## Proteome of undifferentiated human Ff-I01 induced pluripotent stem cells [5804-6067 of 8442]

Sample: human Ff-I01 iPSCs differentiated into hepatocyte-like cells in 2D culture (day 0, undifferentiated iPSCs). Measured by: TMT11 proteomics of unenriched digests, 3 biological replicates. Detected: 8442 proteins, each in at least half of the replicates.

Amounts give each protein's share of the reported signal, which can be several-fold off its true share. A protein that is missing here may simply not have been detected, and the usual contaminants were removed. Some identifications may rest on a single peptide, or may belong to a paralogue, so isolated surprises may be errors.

rank	symbol	protein	abundance (ppm)
5804	ORMDL2	ORM1-like protein 2	6
5805	CHPF	Chondroitin sulfate synthase 2	6
5806	SERINC5	Serine incorporator 5	6
5807	DCUN1D3	DCN1-like protein 3	6
5808	RAB11FIP3	Rab11 family-interacting protein 3	5.9
5809	DIS3L	DIS3-like exonuclease 1	5.9
5810	NDUFB8	NADH dehydrogenase [ubiquinone] 1 beta subcomplex subunit 8, mitochondrial	5.9
5811	ARL5A	ADP-ribosylation factor-like protein 5A	5.9
5812	ACVR1	Activin receptor type-1	5.9
5813	PTPN14	Tyrosine-protein phosphatase non-receptor type 14	5.9
5814	MCEE	Methylmalonyl-CoA epimerase, mitochondrial	5.9
5815	FST	Follistatin	5.9
5816	ARL2BP	ADP-ribosylation factor-like protein 2-binding protein	5.9
5817	CST3	Cystatin-C	5.9
5818	STK33	Serine/threonine-protein kinase 33	5.9
5819	TMEM63A	Mechanosensitive cation channel TMEM63A	5.9
5820	KNL1	Outer kinetochore KNL1 complex subunit KNL1	5.9
5821	FAM83H	Protein FAM83H	5.9
5822	WLS	Protein wntless homolog	5.9
5823	TMEM65	Transmembrane protein 65	5.9
5824	TMBIM6	Bax inhibitor 1	5.9
5825	MAVS	Mitochondrial antiviral-signaling protein	5.9
5826	NMT2	Glycylpeptide N-tetradecanoyltransferase 2	5.9
5827	XXYLT1	Xyloside xylosyltransferase 1	5.9
5828	VEZF1	Vascular endothelial zinc finger 1	5.8
5829	ATG12	Ubiquitin-like protein ATG12	5.8
5830	AFTPH	Aftiphilin	5.8
5831	ZFAND3	AN1-type zinc finger protein 3	5.8
5832	PCNT	Pericentrin	5.8
5833	DOCK5	Dedicator of cytokinesis protein 5	5.8
5834	HERPUD2	Homocysteine-responsive endoplasmic reticulum-resident ubiquitin-like domain member 2 protein	5.8
5835	GMNN	Geminin	5.8
5836	SCAP	Sterol regulatory element-binding protein cleavage-activating protein	5.8
5837	MICAL3	[F-actin]-monooxygenase MICAL3	5.8
5838	PLPP3	Phospholipid phosphatase 3	5.8
5839	ALPK3	Alpha-protein kinase 3	5.8
5840	BLOC1S4	Biogenesis of lysosome-related organelles complex 1 subunit 4	5.8
5841	TMEM201	Transmembrane protein 201	5.8
5842	PEX13	Peroxisomal membrane protein PEX13	5.8
5843	TUSC3	Tumor suppressor candidate 3	5.8
5844	NCAPH2	Condensin-2 complex subunit H2	5.8
5845	OSBPL3	Oxysterol-binding protein-related protein 3	5.8
5846	ZNF483	Zinc finger protein 483	5.8
5847	CA4	Carbonic anhydrase 4	5.8
5848	MAP3K20	Mitogen-activated protein kinase kinase kinase 20	5.7
5849	TMEM131	Transmembrane protein 131	5.7
5850	SNX11	Sorting nexin-11	5.7
5851	TMEM126B	Complex I assembly factor TMEM126B, mitochondrial	5.7
5852	SMYD3	Histone-lysine N-methyltransferase SMYD3	5.7
5853	IGDCC4	Immunoglobulin superfamily DCC subclass member 4	5.7
5854	GDE1	Glycerophosphodiester phosphodiesterase 1	5.7
5855	PNKD	Probable thioesterase PNKD	5.7
5856	NANP	N-acylneuraminate-9-phosphatase	5.7
5857	B4GALT1	Beta-1,4-galactosyltransferase 1	5.7
5858	SPICE1	Spindle and centriole-associated protein 1	5.7
5859	SLC25A17	Peroxisomal membrane protein PMP34	5.7
5860	TRPM4	Transient receptor potential cation channel subfamily M member 4	5.7
5861	GGACT	Gamma-glutamylaminecyclotransferase	5.7
5862	KDM8	Bifunctional peptidase and arginyl-hydroxylase JMJD5	5.7
5863	LRP6	Low-density lipoprotein receptor-related protein 6	5.7
5864	CTU1	Cytoplasmic tRNA 2-thiolation protein 1	5.7
5865	NEK3	Serine/threonine-protein kinase Nek3	5.6
5866	UGT2A3	UDP-glucuronosyltransferase 2A3	5.6
5867	VPS37B	Vacuolar protein sorting-associated protein 37B	5.6
5868	NRP2	Neuropilin-2	5.6
5869	AP5B1	AP-5 complex subunit beta-1	5.6
5870	EBP	3-beta-hydroxysteroid-Delta(8),Delta(7)-isomerase	5.6
5871	ITGA1	Integrin alpha-1	5.6
5872	RNF17	RING finger protein 17	5.6
5873	SECISBP2	Selenocysteine insertion sequence-binding protein 2	5.6
5874	ATHL1	Acid trehalase-like protein 1	5.6
5875	MRPL34	Ribosomal protein L34	5.6
5876	XPC	DNA repair protein complementing XP-C cells	5.6
5877	BTN2A1	Butyrophilin subfamily 2 member A1	5.5
5878	ZNF608	Zinc finger protein 608	5.5
5879	LEFTY2	Left-right determination factor 2	5.5
5880	GAP43	Neuromodulin	5.5
5881	ZNHIT2	Zinc finger HIT domain-containing protein 2	5.5
5882	SLC35E1	Solute carrier family 35 member E1	5.5
5883	STBD1	Starch-binding domain-containing protein 1	5.5
5884	CD320	CD320 antigen	5.5
5885	MERTK	Receptor protein-tyrosine kinase	5.5
5886	NPR2	Atrial natriuretic peptide receptor 2	5.5
5887	CCM2	Cerebral cavernous malformations 2 protein	5.5
5888	FGD6	FYVE, RhoGEF and PH domain-containing protein 6	5.5
5889	EHD2	EH domain-containing protein 2	5.5
5890	CPNE8	Copine-8	5.5
5891	CALCOCO2	Calcium-binding and coiled-coil domain-containing protein 2	5.5
5892	ACAP2	Arf-GAP with coiled-coil, ANK repeat and PH domain-containing protein 2	5.5
5893	GGT1	Glutathione hydrolase 1 proenzyme	5.5
5894	TPRN	Taperin	5.5
5895	BBS9	Protein PTHB1	5.5
5896	UGCG	Ceramide glucosyltransferase	5.5
5897	RAB32	Ras-related protein Rab-32	5.4
5898	MMAA	Methylmalonic aciduria type A protein, mitochondrial	5.4
5899	BORCS8	BLOC-1-related complex subunit 8	5.4
5900	CAMLG	Guided entry of tail-anchored proteins factor CAMLG	5.4
5901	CASP2	Caspase-2	5.4
5902	TAF1	Transcription initiation factor TFIID subunit 1	5.4
5903	NHLRC3	NHL repeat-containing protein 3	5.4
5904	AP5M1	AP-5 complex subunit mu-1	5.4
5905	CARD19	Caspase recruitment domain-containing protein 19	5.4
5906	ALG12	Dol-P-Man:Man(7)GlcNAc(2)-PP-Dol alpha-1,6-mannosyltransferase	5.4
5907	B3GALT6	Beta-1,3-galactosyltransferase 6	5.4
5908	SENP8	Sentrin-specific protease 8	5.4
5909	CCN1	CCN family member 1	5.4
5910	CNOT6	CCR4-NOT transcription complex subunit 6	5.4
5911	OPA3	Optic atrophy 3 protein	5.4
5912	FBXL12	F-box/LRR-repeat protein 12	5.4
5913	UBIAD1	UbiA prenyltransferase domain-containing protein 1	5.4
5914	HECTD3	E3 ubiquitin-protein ligase HECTD3	5.4
5915	CAMKV	CaM kinase-like vesicle-associated protein	5.4
5916	SIX5	Homeobox protein SIX5	5.4
5917	PHYHD1	Phytanoyl-CoA dioxygenase domain-containing protein 1	5.4
5918	SCAMP4	Secretory carrier-associated membrane protein 4	5.4
5919	PCGF6	Polycomb group RING finger protein 6	5.4
5920	MAML1	Mastermind-like protein 1	5.3
5921	IAH1	Isoamyl acetate-hydrolyzing esterase 1 homolog	5.3
5922	TNS3	Tensin-3	5.3
5923	AKAP10	A-kinase anchor protein 10, mitochondrial	5.3
5924	USE1	Vesicle transport protein USE1	5.3
5925	PHF21A	PHD finger protein 21A	5.3
5926	ITSN2	Intersectin-2	5.3
5927	DTNBP1	Dysbindin	5.3
5928	OSTC	Oligosaccharyltransferase complex subunit OSTC	5.3
5929	MIDEAS	Mitotic deacetylase-associated SANT domain protein	5.3
5930	TRAPPC2B	Trafficking protein particle complex subunit 2B	5.3
5931	ZDHHC20	Palmitoyltransferase	5.3
5932	REEP3	Receptor expression-enhancing protein 3	5.3
5933	ADGRA3	Adhesion G protein-coupled receptor A3	5.3
5934	CST1	Cystatin-SN	5.3
5935	POLR2M	DNA-directed RNA polymerase II subunit GRINL1A, isoforms 4/5	5.3
5936	COX16	Cytochrome c oxidase assembly protein COX16 homolog, mitochondrial	5.3
5937	ALMS1	Alstrom syndrome protein 1	5.3
5938	SLC33A1	Acetyl-coenzyme A transporter 1	5.3
5939	FIGNL1	Fidgetin-like protein 1	5.3
5940	LPCAT3	Lysophospholipid acyltransferase 5	5.3
5941	GNA12	Guanine nucleotide-binding protein subunit alpha-12	5.3
5942	MAGED4	Melanoma-associated antigen D4	5.3
5943	TRAPPC9	Trafficking protein particle complex subunit 9	5.2
5944	MPC2	Mitochondrial pyruvate carrier 2	5.2
5945	GALNT17	Polypeptide N-acetylgalactosaminyltransferase 17	5.2
5946	GTPBP6	Putative GTP-binding protein 6	5.2
5947	RAB8B	Ras-related protein Rab-8B	5.2
5948	FAM117B	Protein FAM117B	5.2
5949	NDRG1	Protein NDRG1	5.2
5950	FTSJ1	tRNA (cytidine(32)/guanosine(34)-2'-O)-methyltransferase	5.2
5951	JAGN1	Protein jagunal homolog 1	5.2
5952	RNF123	E3 ubiquitin-protein ligase RNF123	5.2
5953	PTGIS	Prostacyclin synthase	5.2
5954	LCOR	Ligand-dependent corepressor	5.2
5955	ZBTB21	Zinc finger and BTB domain-containing protein 21	5.2
5956	RFX5	DNA-binding protein RFX5	5.2
5957	NIPSNAP3A	Protein NipSnap homolog 3A	5.2
5958	MOCS2	Molybdopterin synthase catalytic subunit	5.2
5959	TFDP1	Transcription factor Dp-1	5.2
5960	WASF3	Actin-binding protein WASF3	5.2
5961	DOCK9	Dedicator of cytokinesis protein 9	5.2
5962	ITGA2	Integrin alpha-2	5.2
5963	TUBGCP4	Gamma-tubulin complex component 4	5.2
5964	PIGX	Phosphatidylinositol-glycan biosynthesis class X protein	5.2
5965	NDEL1	Nuclear distribution protein nudE-like 1	5.2
5966	CUZD1	CUB and zona pellucida-like domain-containing protein 1	5.2
5967	RAI1	Retinoic acid-induced protein 1	5.1
5968	POLR3H	DNA-directed RNA polymerase III subunit RPC8	5.1
5969	GRAMD1B	GRAM domain-containing protein 1B	5.1
5970	PANK1	Pantothenate kinase 1	5.1
5971	UHRF1BP1	UHRF1-binding protein 1	5.1
5972	TMEM167A	Protein kish-A	5.1
5973	MIB1	E3 ubiquitin-protein ligase MIB1	5.1
5974	TMOD1	Tropomodulin-1	5.1
5975	NAA16	N-alpha-acetyltransferase 16, NatA auxiliary subunit	5.1
5976	GSTM3	Glutathione S-transferase Mu 3	5.1
5977	TOM1L2	TOM1-like protein 2	5.1
5978	MIEF1	Mitochondrial dynamics protein MID51	5.1
5979	TMEM184C	Transmembrane protein 184C	5.1
5980	ARHGAP28	Rho GTPase-activating protein 28	5.1
5981	SLC7A1	High affinity cationic amino acid transporter 1	5.1
5982	KAT2A	Histone acetyltransferase KAT2A	5.1
5983	SLC26A6	Solute carrier family 26 member 6	5.1
5984	GATA3	Trans-acting T-cell-specific transcription factor GATA-3	5.1
5985	RIOK3	Serine/threonine-protein kinase RIO3	5
5986	FYN	Tyrosine-protein kinase Fyn	5
5987	SPHK2	Sphingosine kinase 2	5
5988	GSTM4	Glutathione S-transferase Mu 4	5
5989	KCTD9	BTB/POZ domain-containing protein KCTD9	5
5990	COL4A6	Collagen alpha-6(IV) chain	5
5991	MRPL12	Large ribosomal subunit protein bL12m	5
5992	TRMU	Mitochondrial tRNA-specific 2-thiouridylase 1	5
5993	ZFYVE9	Zinc finger FYVE domain-containing protein 9	5
5994	TMEM94	Transmembrane protein 94	5
5995	DNMT3L	DNA (cytosine-5)-methyltransferase 3-like	5
5996	TTC7A	Tetratricopeptide repeat protein 7A	5
5997	TOR3A	Torsin-3A	5
5998	FAM133B	Protein FAM133B	5
5999	ARL6	ADP-ribosylation factor-like protein 6	5
6000	MTO1	5-taurinomethyluridine-[tRNA] synthase subunit MTO1, mitochondrial	5
6001	RING1	E3 ubiquitin-protein ligase RING1	5
6002	MMGT1	ER membrane protein complex subunit 5	5
6003	CLK3	Dual specificity protein kinase CLK3	5
6004	CDKN1C	Cyclin-dependent kinase inhibitor 1C	5
6005	PTTG1	Securin	5
6006	VPS13D	Intermembrane lipid transfer protein VPS13D	5
6007	SLC6A8	Sodium- and chloride-dependent creatine transporter 1	5
6008	COA1	Cytochrome c oxidase assembly factor 1 homolog	5
6009	TAF3	Transcription initiation factor TFIID subunit 3	4.9
6010	ATP6V0D2	V-type proton ATPase subunit d 2	4.9
6011	WDR13	WD repeat-containing protein 13	4.9
6012	ZRANB3	DNA annealing helicase and endonuclease ZRANB3	4.9
6013	PTPRG	Receptor-type tyrosine-protein phosphatase gamma	4.9
6014	HDAC8	Histone deacetylase 8	4.9
6015	PCIF1	mRNA (2'-O-methyladenosine-N(6)-)-methyltransferase	4.9
6016	WDR54	WD repeat-containing protein 54	4.9
6017	ALKBH1	Nucleic acid dioxygenase ALKBH1	4.9
6018	TANC1	Protein TANC1	4.9
6019	CLASRP	CLK4-associating serine/arginine rich protein	4.9
6020	WRB	Tail-anchored protein insertion receptor WRB	4.9
6021	OGFOD3	2-oxoglutarate and iron-dependent oxygenase domain-containing protein 3	4.9
6022	B4GALT7	Beta-1,4-galactosyltransferase 7	4.9
6023	COMMD2	COMM domain-containing protein 2	4.9
6024	EIF1B	Eukaryotic translation initiation factor 1b	4.8
6025	FTSJ2	rRNA methyltransferase 2, mitochondrial	4.8
6026	K7EKZ9		4.8
6027	SOAT1	Sterol O-acyltransferase 1	4.8
6028	MEGF8	Multiple epidermal growth factor-like domains protein 8	4.8
6029	ANKIB1	Ankyrin repeat and IBR domain-containing protein 1	4.8
6030	MAT1A	S-adenosylmethionine synthase isoform type-1	4.8
6031	KAT5	Histone acetyltransferase KAT5	4.8
6032	JPH1	Junctophilin-1	4.8
6033	SLC9A6	Sodium/hydrogen exchanger 6	4.8
6034	STARD3	StAR-related lipid transfer protein 3	4.8
6035	CNNM2	Metal transporter CNNM2	4.8
6036	MYCBP2	E3 ubiquitin-protein ligase MYCBP2	4.8
6037	BLTP1	Bridge-like lipid transfer protein family member 1	4.8
6038	MAL2	Protein MAL2	4.8
6039	MVB12A	Multivesicular body subunit 12A	4.8
6040	GPR161	G-protein coupled receptor 161	4.8
6041	ATAT1	Alpha-tubulin N-acetyltransferase 1	4.8
6042	VPS54	Vacuolar protein sorting-associated protein 54	4.8
6043	NUDT6	Nucleoside diphosphate-linked moiety X motif 6	4.8
6044	KDF1	Keratinocyte differentiation factor 1	4.8
6045	AMACR	Alpha-methylacyl-CoA racemase	4.8
6046	GPBP1	Vasculin	4.8
6047	POMGNT1	Protein O-linked-mannose beta-1,2-N-acetylglucosaminyltransferase 1	4.8
6048	POP4	Ribonuclease P protein subunit p29	4.8
6049	MAD2L1BP	MAD2L1-binding protein	4.8
6050	EDRF1	Erythroid differentiation-related factor 1	4.7
6051	CHRNB4	Neuronal acetylcholine receptor subunit beta-4	4.7
6052	SEMA6A	Semaphorin-6A	4.7
6053	RAPGEF1	Rap guanine nucleotide exchange factor 1	4.7
6054	TCEAL5	Transcription elongation factor A protein-like 5	4.7
6055	UEVLD	Ubiquitin-conjugating enzyme E2 variant 3	4.7
6056	PRTG	Protogenin	4.7
6057	ST14	Suppressor of tumorigenicity 14 protein	4.7
6058	SKI	Ski oncogene	4.7
6059	DERL1	Derlin-1	4.7
6060	SIKE1	Suppressor of IKBKE 1	4.7
6061	ARHGAP26	Rho GTPase-activating protein 26	4.7
6062	MCL1	Induced myeloid leukemia cell differentiation protein Mcl-1	4.7
6063	CCNL2	Cyclin-L2	4.7
6064	FAM83B	Protein FAM83B	4.7
6065	TRIT1	tRNA dimethylallyltransferase	4.7
6066	MPP1	55 kDa erythrocyte membrane protein	4.7
6067	NR2C2AP	Nuclear receptor 2C2-associated protein	4.7